**Retinal sphingolipids in PHGDH heterozygous mice on a serine/glycine-depleted versus control diet**

Adult male mice carrying one disrupted copy of Phgdh were fed either a defined control amino acid diet or one lacking serine and glycine, and their retinas were profiled with a targeted sphingolipid panel. PHGDH catalyses the first step of de novo serine synthesis from the glycolytic intermediate 3-phosphoglycerate, so heterozygotes have a reduced capacity to make their own serine. Low serine drives serine palmitoyltransferase to use alanine, producing 1-deoxysphingolipids.

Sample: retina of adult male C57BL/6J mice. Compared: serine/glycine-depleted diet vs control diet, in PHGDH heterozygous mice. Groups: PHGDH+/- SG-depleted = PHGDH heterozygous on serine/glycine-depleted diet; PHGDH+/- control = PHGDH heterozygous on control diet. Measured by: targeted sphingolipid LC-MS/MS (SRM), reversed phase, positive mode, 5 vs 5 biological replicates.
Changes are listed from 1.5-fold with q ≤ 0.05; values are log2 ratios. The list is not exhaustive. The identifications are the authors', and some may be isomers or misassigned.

Of 35 compounds compared, 3 were higher and none lower in “PHGDH+/- SG-depleted” than in “PHGDH+/- control”.

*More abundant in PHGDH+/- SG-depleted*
compound,log2_fold_change,consistent_replicates
Cer 18:0;O/18:0,+1.6,5/5
Cer 18:0;O/20:0,+1.4,5/5
Cer 18:0;O/22:0,+1.2,5/5

The rows that increase are the 1-deoxydihydroceramides with 18:0, 20:0 and 22:0 acyl chains, written Cer 18:0;O. These are atypical sphingolipids made from alanine rather than serine.